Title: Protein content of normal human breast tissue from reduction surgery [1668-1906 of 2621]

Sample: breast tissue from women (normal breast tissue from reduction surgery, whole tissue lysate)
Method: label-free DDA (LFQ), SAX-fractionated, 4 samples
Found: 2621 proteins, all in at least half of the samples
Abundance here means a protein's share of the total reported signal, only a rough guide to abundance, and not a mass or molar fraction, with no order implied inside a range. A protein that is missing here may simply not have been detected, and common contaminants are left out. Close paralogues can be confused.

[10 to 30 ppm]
Gene	Description
ACSL4	Long-chain-fatty-acid--CoA ligase 4
AGPS	Alkyldihydroxyacetonephosphate synthase, peroxisomal
AHSA1	Activator of 90 kDa heat shock protein ATPase homolog 1
AKT1	RAC-alpha serine/threonine-protein kinase
ALDH16A1	Aldehyde dehydrogenase family 16 member A1
APOM	Apolipoprotein M
APOOL	MICOS complex subunit MIC27
ARF6	ADP-ribosylation factor 6
ARHGAP17	Rho GTPase-activating protein 17
ARPC1A	Actin-related protein 2/3 complex subunit 1A
ATP1B1	Sodium/potassium-transporting ATPase subunit beta-1
ATP6V0A1	V-type proton ATPase 116 kDa subunit a 1
ATP6V1C1	V-type proton ATPase subunit C 1
BASP1	Brain acid soluble protein 1
BAX	Apoptosis regulator BAX
BCAM	Basal cell adhesion molecule
BDH2	Dehydrogenase/reductase SDR family member 6
BUB3	Mitotic checkpoint protein BUB3
C1QA	Complement C1q subcomponent subunit A
CACNA2D1	Voltage-dependent calcium channel subunit alpha-2/delta-1
CARM1	Histone-arginine methyltransferase CARM1
CASP1	Caspase-1
CDH13	Cadherin-13
CDH5	Cadherin-5
CHMP2A	Charged multivesicular body protein 2a
CKAP5	Cytoskeleton-associated protein 5
COASY	Bifunctional coenzyme A synthase
COPS8	COP9 signalosome complex subunit 8
CPOX	Oxygen-dependent coproporphyrinogen-III oxidase, mitochondrial
CPT1A	Carnitine O-palmitoyltransferase 1, liver isoform
CTBP2	C-terminal-binding protein 2
CUL3	Cullin-3
CUL5	Cullin-5
DDT/DDTL	D-dopachrome decarboxylase
DEK	Protein DEK
DENR	Density-regulated protein
DFFA	DNA fragmentation factor subunit alpha
DHRS4	Dehydrogenase/reductase SDR family member 4
DIABLO	Diablo IAP-binding mitochondrial protein
DKC1	H/ACA ribonucleoprotein complex subunit DKC1
DNAJC13	DnaJ homolog subfamily C member 13
DOCK11	Dedicator of cytokinesis protein 11
EIF1AX/EIF1AY	Eukaryotic translation initiation factor 1A, X-chromosomal
EIF3G	Eukaryotic translation initiation factor 3 subunit G
ELMO1	Engulfment and cell motility protein 1
ELOB	Elongin-B
EMC2	ER membrane protein complex subunit 2
EMD	Emerin
EPN1	Epsin-1
ERLIN1	Erlin-1
EWSR1	RNA-binding protein EWS
EXOC4	Exocyst complex component 4
FAHD1	Oxaloacetate tautomerase FAHD1, mitochondrial
FKBP15	FK506-binding protein 15
FKBP8	Peptidyl-prolyl cis-trans isomerase FKBP8
FLII	Protein flightless-1 homolog
FUBP3	Far upstream element-binding protein 3
FXR1	RNA-binding protein FXR1
GBP1	Guanylate-binding protein 1
GIGYF2	GRB10-interacting GYF protein 2
GLYAT	Glycine N-acyltransferase
GOLGB1	Golgin subfamily B member 1
GPC1	Glypican-1
GUK1	Guanylate kinase
HGS	Hepatocyte growth factor-regulated tyrosine kinase substrate
IGHD	Immunoglobulin heavy constant delta
ISOC2	Isochorismatase domain-containing protein 2
KLKB1	Plasma kallikrein
LARS1	Leucine--tRNA ligase, cytoplasmic
LZIC	Protein LZIC
MARK2	Serine/threonine-protein kinase MARK2
MFGE8	Lactadherin
MGST3	Glutathione S-transferase 3, mitochondrial
MME	Neprilysin
MOV10	Helicase MOV-10
MTARC2	Mitochondrial amidoxime reducing component 2
MXRA7	Matrix-remodeling-associated protein 7
MYL12A/MYL12B	Myosin regulatory light chain 12A
NAXD	ATP-dependent (S)-NAD(P)H-hydrate dehydratase
NDRG2	Protein NDRG2
NDUFB5	NADH dehydrogenase [ubiquinone] 1 beta subcomplex subunit 5, mitochondrial
NDUFB7	NADH dehydrogenase [ubiquinone] 1 beta subcomplex subunit 7
NFS1	Cysteine desulfurase
NFU1	NFU1 iron-sulfur cluster scaffold homolog, mitochondrial
NOP58	Nucleolar protein 58
NPC2	NPC intracellular cholesterol transporter 2
NRAS	GTPase NRas
NUP62	Nuclear pore glycoprotein p62
NUP93	Nuclear pore complex protein Nup93
P3H1	Prolyl 3-hydroxylase 1
PALMD	Palmdelphin
PCNA	Proliferating cell nuclear antigen
PCYT2	Ethanolamine-phosphate cytidylyltransferase
PDIA5	Protein disulfide-isomerase A5
PFAS	Phosphoribosylformylglycinamidine synthase
PHLDB1	Pleckstrin homology-like domain family B member 1
PLD3	5'-3' exonuclease PLD3
PLPBP	Pyridoxal phosphate homeostasis protein
PPBP	Platelet basic protein
PPM1B	Protein phosphatase 1B
PPP6C	Serine/threonine-protein phosphatase 6 catalytic subunit
PROS1	Vitamin K-dependent protein S
PSMB10	Proteasome subunit beta type-10
PSMB7	Proteasome subunit beta type-7
PSMD10	26S proteasome non-ATPase regulatory subunit 10
RAP1GDS1	Rap1 GTPase-GDP dissociation stimulator 1
RBM14	RNA-binding protein 14
RDH11	Retinol dehydrogenase 11
RIC8A	Chaperone Ric-8A
RPIA	Ribose-5-phosphate isomerase
RPL26	Large ribosomal subunit protein uL24
RPS23	Small ribosomal subunit protein uS12
RTN3	Reticulon-3
S100A8	Protein S100-A8
SCCPDH	Saccharopine dehydrogenase-like oxidoreductase
SCPEP1	Retinoid-inducible serine carboxypeptidase
SCRN1	Secernin-1
SDF4	45 kDa calcium-binding protein
SDSL	Serine dehydratase-like
SEC24C	Protein transport protein Sec24C
SEC62	Translocation protein SEC62
SERPINB2	Plasminogen activator inhibitor 2
SGCD	Delta-sarcoglycan
SIRPA/SIRPB1	Tyrosine-protein phosphatase non-receptor type substrate 1
SLC44A2	Choline transporter-like protein 2
SNAP23	Synaptosomal-associated protein 23
SNX27	Sorting nexin-27
SNX9	Sorting nexin-9
SPON1	Spondin-1
SRSF6	Serine/arginine-rich splicing factor 6
SRSF9	Serine/arginine-rich splicing factor 9
STIM1	Stromal interaction molecule 1
STK24	Serine/threonine-protein kinase 24
STX11	Syntaxin-11
STX4	Syntaxin-4
SUMO1	Small ubiquitin-related modifier 1
SUPT6H	Transcription elongation factor SPT6
TMED2	Transmembrane emp24 domain-containing protein 2
TMEM70	Transmembrane protein 70, mitochondrial
TPD52	Tumor protein D52
TRAPPC3	Trafficking protein particle complex subunit 3
TXNRD1	Thioredoxin reductase 1, cytoplasmic
UBE2K	Ubiquitin-conjugating enzyme E2 K
VASP	Vasodilator-stimulated phosphoprotein
VPS35L	VPS35 endosomal protein-sorting factor-like
VTI1B	Vesicle transport through interaction with t-SNAREs homolog 1B
ZC3HAV1	Zinc finger CCCH-type antiviral protein 1

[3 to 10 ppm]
Gene	Protein name
ABCF1	ATP-binding cassette sub-family F member 1
ACAD8	Isobutyryl-CoA dehydrogenase, mitochondrial
ACADSB	Short/branched chain specific acyl-CoA dehydrogenase, mitochondrial
ADA	Adenosine deaminase
AGO1	Protein argonaute-1
APPL2	DCC-interacting protein 13-beta
ARMC8	Armadillo repeat-containing protein 8
ATP6V1B1	V-type proton ATPase subunit B, kidney isoform
ATRN	Attractin
BAG1	BAG family molecular chaperone regulator 1
BTNL9	Butyrophilin-like protein 9
CCAR2	Cell cycle and apoptosis regulator protein 2
CD55	Complement decay-accelerating factor
CDC42BPB	Serine/threonine-protein kinase MRCK beta
CDS2	Phosphatidate cytidylyltransferase 2
CKMT1A	Creatine kinase U-type, mitochondrial
CLDN3/CLDN4/CLDN9/…	Claudin-3
CLSTN1	Calsyntenin-1
CNOT1	CCR4-NOT transcription complex subunit 1
COPS5	COP9 signalosome complex subunit 5
COPS6	COP9 signalosome complex subunit 6
COPZ1	Coatomer subunit zeta-1
CSK	Tyrosine-protein kinase CSK
CUL2	Cullin-2
DERA	Deoxyribose-phosphate aldolase
DHRS7B	Dehydrogenase/reductase SDR family member 7B
DIAPH1	Protein diaphanous homolog 1
DMTN	Dematin
DNAJC5	DnaJ homolog subfamily C member 5
DUSP23	Dual specificity protein phosphatase 23
DUT	Deoxyuridine 5'-triphosphate nucleotidohydrolase, mitochondrial
EIF2S2	Eukaryotic translation initiation factor 2 subunit 2
EIF4G2	Eukaryotic translation initiation factor 4 gamma 2
FAM3C	Protein FAM3C
GFM1	Elongation factor G, mitochondrial
GMPPB	Mannose-1-phosphate guanylyltransferase catalytic subunit beta
GMPS	GMP synthase [glutamine-hydrolyzing]
HCFC1	Host cell factor 1
HLA-B	HLA class I histocompatibility antigen, B alpha chain
HMOX1	Heme oxygenase 1
IGHV6-1	Immunoglobulin heavy variable 6-1
KDSR	3-ketodihydrosphingosine reductase
KYAT3	Kynurenine--oxoglutarate transaminase 3
MAP1S	Microtubule-associated protein 1S
MNDA	Myeloid cell nuclear differentiation antigen
NDUFS8	NADH dehydrogenase [ubiquinone] iron-sulfur protein 8, mitochondrial
NHERF1	Na(+)/H(+) exchange regulatory cofactor NHE-RF1
NHERF2	Na(+)/H(+) exchange regulatory cofactor NHE-RF2
NHLRC2	NHL repeat-containing protein 2
NIPSNAP1	Protein NipSnap homolog 1
P4HA1	Prolyl 4-hydroxylase subunit alpha-1
PBDC1	Protein PBDC1
PEX19	Peroxisomal biogenesis factor 19
PFDN1	Prefoldin subunit 1
PIGS	GPI-anchor transamidase component PIGS
PLAA	Phospholipase A-2-activating protein
PLXNB2	Plexin-B2
POFUT1	GDP-fucose protein O-fucosyltransferase 1
PPIF	Peptidyl-prolyl cis-trans isomerase F, mitochondrial
PPM1A	Protein phosphatase 1A
PREB	Guanine nucleotide-exchange factor SEC12
PRPF6	Pre-mRNA-processing factor 6
PRPSAP1	Phosphoribosyl pyrophosphate synthase-associated protein 1
PSMB9	Proteasome subunit beta type-9
PTPRA	Receptor-type tyrosine-protein phosphatase alpha
PXN	Paxillin
PYCR3	Pyrroline-5-carboxylate reductase 3
RAB35	Ras-related protein Rab-35
RBM8A	RNA-binding protein 8A
RMDN3	Regulator of microtubule dynamics protein 3
RPL36	Large ribosomal subunit protein eL36
RPS6KA3	Ribosomal protein S6 kinase alpha-3
SARNP	SAP domain-containing ribonucleoprotein
SCO1	Protein SCO1 homolog, mitochondrial
SEPTIN5	Septin-5
SH3GLB2	Endophilin-B2
SLIRP	SRA stem-loop-interacting RNA-binding protein, mitochondrial
SMARCA5	SWI/SNF-related matrix-associated actin-dependent regulator of chromatin subfamily A member 5
SNRPC	U1 small nuclear ribonucleoprotein C
SNRPN/SNRPB	Small nuclear ribonucleoprotein-associated protein N
SORBS3	Vinexin
SPTLC1	Serine palmitoyltransferase 1
STBD1	Starch-binding domain-containing protein 1
STRN	Striatin
STUB1	E3 ubiquitin-protein ligase CHIP
SUPV3L1	ATP-dependent RNA helicase SUPV3L1, mitochondrial
THEM6	Protein THEM6
THRAP3	Thyroid hormone receptor-associated protein 3
UBA3	NEDD8-activating enzyme E1 catalytic subunit
UMPS	Uridine 5'-monophosphate synthase
WASHC2C	WASH complex subunit 2C
WHAMM	WASP homolog-associated protein with actin, membranes and microtubules